Sus scrofa 39S ribosomal protein L9, mitochondrial (TDRKH)

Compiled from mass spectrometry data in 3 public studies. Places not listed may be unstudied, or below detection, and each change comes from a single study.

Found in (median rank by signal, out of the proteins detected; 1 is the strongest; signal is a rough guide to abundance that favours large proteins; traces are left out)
- oocytes [rank 160 of 1700 (1 study)]
- pituitary gland [rank 3400 of 6400 (1 study)]

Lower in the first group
- backfat of Ningxiang barrow pigs; 240 days vs 60 days of age: 1.3-fold (n=3)
- backfat of Ningxiang barrow pigs; 360 days vs 60 days of age: 1.3-fold (n=3)